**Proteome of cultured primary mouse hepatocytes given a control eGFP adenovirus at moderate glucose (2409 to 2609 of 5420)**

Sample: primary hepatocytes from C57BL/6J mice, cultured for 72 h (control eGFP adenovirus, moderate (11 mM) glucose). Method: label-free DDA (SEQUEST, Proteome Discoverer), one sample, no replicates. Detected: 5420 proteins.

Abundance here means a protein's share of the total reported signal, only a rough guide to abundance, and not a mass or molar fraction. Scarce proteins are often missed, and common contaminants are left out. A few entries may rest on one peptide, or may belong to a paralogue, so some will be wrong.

Rank	Symbol	Protein name	Amount (ppm)
2409	Igtp	Immunity-related GTPase family M protein 3	15
2410	Prmt5	Protein arginine N-methyltransferase 5	15
2411	Nfkb2	Nuclear factor NF-kappa-B p100 subunit	15
2412	Map1lc3b	Microtubule-associated protein 1 light chain 3 beta	15
2413	Orm1	Alpha-1-acid glycoprotein 1	15
2414	Ranbp3	Ran-binding protein 3	15
2415	Rhot1	Mitochondrial Rho GTPase 1	15
2416	Cul5	Cullin-5	15
2417	Bche	Cholinesterase	15
2418	Carm1	Histone-arginine methyltransferase CARM1	15
2419	Litaf	Lipopolysaccharide-induced tumor necrosis factor-alpha factor homolog	15
2420	Rela	Transcription factor p65	15
2421	Dpm1	Dolichol-phosphate mannosyltransferase subunit 1	15
2422	Arl3	ADP-ribosylation factor-like protein 3	15
2423	Cpe	Carboxypeptidase E	14
2424	Smc1a	Structural maintenance of chromosomes protein 1A	14
2425	Cox15	Heme A synthase COX15	14
2426	Fam83h	Family with sequence similarity 83, member H	14
2427	Pbdc1	Protein PBDC1	14
2428	Nasp	Nuclear autoantigenic sperm protein	14
2429	Coq7	NADPH-dependent 3-demethoxyubiquinone 3-hydroxylase, mitochondrial	14
2430	Lpin2	phosphatidate phosphatase	14
2431	Vcpip1	Deubiquitinating protein VCPIP1	14
2432	Tbcel	Tubulin-specific chaperone cofactor E-like protein	14
2433	Slc39a14	Metal cation symporter ZIP14	14
2434	Fhl2	Four and a half LIM domains protein 2	14
2435	Kgd4	Alpha-ketoglutarate dehydrogenase component 4	14
2436	Apoh	Beta-2-glycoprotein 1	14
2437	Cyp4f14	Leukotriene-B4 omega-hydroxylase 3	14
2438	Bid	BH3-interacting domain death agonist	14
2439	Hnrnpul1	Heterogeneous nuclear ribonucleoprotein U-like protein 1	14
2440	Tsn	Translin	14
2441	Ddx39a	ATP-dependent RNA helicase DDX39A	14
2442	Atp1b3	Sodium/potassium-transporting ATPase subunit beta-3	14
2443	Nup133	Nuclear pore complex protein Nup133	14
2444	Stk24	Serine/threonine-protein kinase 24	14
2445	Hspa13	Heat shock 70 kDa protein 13	14
2446	Btf3	Transcription factor BTF3	14
2447	Nae1	NEDD8-activating enzyme E1 regulatory subunit	14
2448	Pex11b	Peroxisomal membrane protein 11B	14
2449	Fam50a	Protein FAM50A	14
2450	Manba	Beta-mannosidase	14
2451	Ppm1f	Protein phosphatase 1F	14
2452	Pex1	Peroxisomal ATPase PEX1	14
2453	Ddx18	ATP-dependent RNA helicase DDX18	14
2454	Lsm6	U6 snRNA-associated Sm-like protein LSm6	14
2455	Khdrbs1	KH domain-containing, RNA-binding, signal transduction-associated protein 1	14
2456	Kpna3	Importin subunit alpha-4	14
2457	Mrps24	Small ribosomal subunit protein uS3m	14
2458	Pelo	Protein pelota homolog	14
2459	Nceh1	Neutral cholesterol ester hydrolase 1	14
2460	Pfdn5	Prefoldin subunit 5	14
2461	Aup1	Lipid droplet-regulating VLDL assembly factor AUP1	14
2462	Eif1ax	Eukaryotic translation initiation factor 1A, X-chromosomal	14
2463	Trmt112	Multifunctional methyltransferase subunit TRM112-like protein	14
2464	Tln2	Talin 2	14
2465	Fpgs	Folylpolyglutamate synthase, mitochondrial	14
2466	Mrps5	Small ribosomal subunit protein uS5m	14
2467	Mrps26	Small ribosomal subunit protein mS26	14
2468	Aldh18a1	Delta-1-pyrroline-5-carboxylate synthase	14
2469	Naa25	N-alpha-acetyltransferase 25, NatB auxiliary subunit	14
2470	Babam1	BRISC and BRCA1-A complex member 1	14
2471	Mrps11	Small ribosomal subunit protein uS11m	14
2472	Bub3	Mitotic checkpoint protein BUB3	14
2473	Csrp3	Cysteine and glycine-rich protein 3	14
2474	Tmem167a	Protein kish-A	14
2475	Vamp8	Vesicle-associated membrane protein 8	14
2476	Sh3bgrl2	SH3 domain-binding glutamic acid-rich-like protein	14
2477	Xpo5	Exportin-5	14
2478	Nudt21	Cleavage and polyadenylation specificity factor subunit 5	14
2479	Tsnax	Translin-associated protein X	14
2480	Wdr5	WD repeat-containing protein 5	14
2481	Gosr2	Golgi SNAP receptor complex member 2	14
2482	Clptm1	Putative lipid scramblase CLPTM1	14
2483	Mapk9	Mitogen-activated protein kinase 9	14
2484	Mrpl10	Large ribosomal subunit protein uL10m	14
2485	Pemt	Phosphatidylethanolamine N-methyltransferase	14
2486	Ube2g2	Ubiquitin-conjugating enzyme E2 G2	14
2487	Exoc2	Exocyst complex component 2	13
2488	Lsr	Lipolysis-stimulated lipoprotein receptor	13
2489	Mrpl48	Large ribosomal subunit protein mL48	13
2490	Fkbp11	Peptidyl-prolyl cis-trans isomerase FKBP11	13
2491	Golgb1	Golgin B1	13
2492	Itpr2	Inositol 1,4,5-trisphosphate-gated calcium channel ITPR2	13
2493	Adck5	AarF domain containing kinase 5	13
2494	Banf1	Barrier-to-autointegration factor	13
2495	Numb	Protein numb homolog	13
2496	Slc10a1	Hepatic sodium/bile acid cotransporter	13
2497	Sdsl	Serine dehydratase-like	13
2498	Ube2g1	Ubiquitin-conjugating enzyme E2 G1	13
2499	Wdr26	WD repeat-containing protein 26	13
2500	Znf622	Cytoplasmic 60S subunit biogenesis factor ZNF622	13
2501	Pcnp	PEST proteolytic signal-containing nuclear protein	13
2502	Vmp1	Vacuole membrane protein 1	13
2503	Synj2bp	Synaptojanin-2-binding protein	13
2504	Nup153	Nuclear pore complex protein Nup153	13
2505	Akr1b7	Aldo-keto reductase family 1 member B7	13
2506	Mrps33	Small ribosomal subunit protein mS33	13
2507	Mrpl21	Large ribosomal subunit protein bL21m	13
2508	Rab31	RAB31, member RAS oncogene family	13
2509	Mrps18b	Small ribosomal subunit protein mS40	13
2510	Flot2	Flotillin	13
2511	Gm2a	Ganglioside GM2 activator	13
2512	Bcar1	Breast cancer anti-estrogen resistance protein 1	13
2513	Nmi	N-myc-interactor	13
2514	Tbc1d15	TBC1 domain family member 15	13
2515	Ero1b	Endoplasmic reticulum oxidoreductase 1 beta	13
2516	Cd81	CD81 antigen	13
2517	Ssu72	RNA polymerase II subunit A C-terminal domain phosphatase SSU72	13
2518	Tcf25	Ribosome quality control complex subunit TCF25	13
2519	Ssr3	Translocon-associated protein subunit gamma	13
2520	Nudt4	Diphosphoinositol polyphosphate phosphohydrolase 2	13
2521	Slc25a16	Solute carrier family 25 member 16	13
2522	Luc7l	Putative RNA-binding protein Luc7-like 1	13
2523	Abhd3	Phospholipase ABHD3	13
2524	Prdm16	[histone H3]-lysine(9) N-methyltransferase	13
2525	Ago2	Protein argonaute-2	13
2526	Timm10	Mitochondrial import inner membrane translocase subunit Tim10	13
2527	Slc38a3	Sodium-coupled neutral amino acid transporter 3	13
2528	Pde12	2',5'-phosphodiesterase 12	13
2529	Psmd9	26S proteasome non-ATPase regulatory subunit 9	13
2530	Rab8a	Ras-related protein Rab-8A	13
2531	Rabggtb	Geranylgeranyl transferase type-2 subunit beta	13
2532	Nt5e	5'-nucleotidase	13
2533	Ado	2-aminoethanethiol dioxygenase	13
2534	Rragc	Ras-related GTP-binding protein C	13
2535	Ears2	Nondiscriminating glutamyl-tRNA synthetase EARS2, mitochondrial	13
2536	Pex16	Peroxisomal membrane protein PEX16	13
2537	Skic8	Superkiller complex protein 8	13
2538	Lars2	Probable leucine--tRNA ligase, mitochondrial	13
2539	Hic2	Hypermethylated in cancer 2 protein	13
2540	Vbp1	Prefoldin subunit 3	13
2541	Tfrc	Transferrin receptor protein 1	13
2542	Dnajb4	DnaJ homolog subfamily B member 4	13
2543	Rps6ka3	Ribosomal protein S6 kinase alpha-3	13
2544	Ube3a	Ubiquitin-protein ligase E3A	13
2545	Etnk2	Ethanolamine kinase 2	13
2546	Irgq	Immunity-related GTPase family Q protein	13
2547	Cdh2	Cadherin-2	13
2548	Ubr2	E3 ubiquitin-protein ligase UBR2	13
2549	Psme4	Proteasome activator complex subunit 4	12
2550	Unc119b	Protein unc-119 homolog B	12
2551	Ampd2	AMP deaminase 2	12
2552	Cadm1	Cell adhesion molecule 1	12
2553	Ccar1	Cell division cycle and apoptosis regulator protein 1	12
2554	Nt5c2	Cytosolic purine 5'-nucleotidase	12
2555	Brix1	Ribosome biogenesis protein BRX1 homolog	12
2556	Paip1	Polyadenylate-binding protein-interacting protein 1	12
2557	Pisd	Phosphatidylserine decarboxylase proenzyme, mitochondrial	12
2558	Pygb	Glycogen phosphorylase, brain form	12
2559	Faf1	FAS-associated factor 1	12
2560	Pxn	Paxillin	12
2561	Stim1	Stromal interaction molecule 1	12
2562	Pi4ka	Phosphatidylinositol 4-kinase alpha	12
2563	Usp19	Ubiquitin carboxyl-terminal hydrolase 19	12
2564	Slc25a24	Mitochondrial adenyl nucleotide antiporter SLC25A24	12
2565	Tom1	Target of myb1 trafficking protein	12
2566	Cstf3	Cleavage stimulation factor subunit 3	12
2567	Lrpap1	Alpha-2-macroglobulin receptor-associated protein	12
2568	Zfp182	Zinc finger protein 182	12
2569	Tcirg1	V-type proton ATPase subunit a	12
2570	Ubl4a	Ubiquitin-like protein 4A	12
2571	Alg5	Dolichyl-phosphate beta-glucosyltransferase	12
2572	Eps15	Epidermal growth factor receptor substrate 15	12
2573	Chkb	Choline/ethanolamine kinase	12
2574	Mindy1	Ubiquitin carboxyl-terminal hydrolase MINDY-1	12
2575	Fdx2	Ferredoxin-2, mitochondrial	12
2576	Lgals8	Galectin	12
2577	Thumpd1	THUMP domain-containing protein 1	12
2578	Adprs	ADP-ribosylhydrolase ARH3	12
2579	Ctnnbl1	Beta-catenin-like protein 1	12
2580	Srp14	Signal recognition particle 14 kDa protein	12
2581	Stard7	StAR-related lipid transfer protein 7, mitochondrial	12
2582	Mcm6	DNA replication licensing factor MCM6	12
2583	Wbp2	WW domain-binding protein 2	12
2584	Strn	Striatin	12
2585	Mthfd2	Bifunctional methylenetetrahydrofolate dehydrogenase/cyclohydrolase, mitochondrial	12
2586	Dhx30	ATP-dependent RNA helicase DHX30	12
2587	Naa35	N-alpha-acetyltransferase 35, NatC auxiliary subunit	12
2588	Lzic	Protein LZIC	12
2589	Lrrc58	Leucine-rich repeat-containing protein 58	12
2590	Atp6v0a1	V-type proton ATPase 116 kDa subunit a 1	12
2591	Icam1	Intercellular adhesion molecule 1	12
2592	Rab9a	Ras-related protein Rab-9A	12
2593	Bysl	Bystin	12
2594	Hsd17b7	3-keto-steroid reductase/17-beta-hydroxysteroid dehydrogenase 7	12
2595	Fam98b	Protein FAM98B	12
2596	Pcmt1	Protein-L-isoaspartate O-methyltransferase	12
2597	Scamp1	Secretory carrier-associated membrane protein 1	12
2598	Bst2	Bone marrow stromal antigen 2	12
2599	Pnkp	Bifunctional polynucleotide phosphatase/kinase	12
2600	Wasl	Actin nucleation-promoting factor WASL	12
2601	Gls	Glutaminase kidney isoform, mitochondrial	12
2602	Rab3gap1	Rab3 GTPase-activating protein catalytic subunit	12
2603	Atp6v1d	V-type proton ATPase subunit D	12
2604	Ubqln2	Ubiquilin-2	12
2605	Ermp1	Endoplasmic reticulum metallopeptidase 1	12
2606	Lrba	Lipopolysaccharide-responsive and beige-like anchor protein	12
2607	Nadsyn1	Glutamine-dependent NAD(+) synthetase	12
2608	Pgpep1	Pyroglutamyl-peptidase 1	12
2609	Stx12	Syntaxin-12	12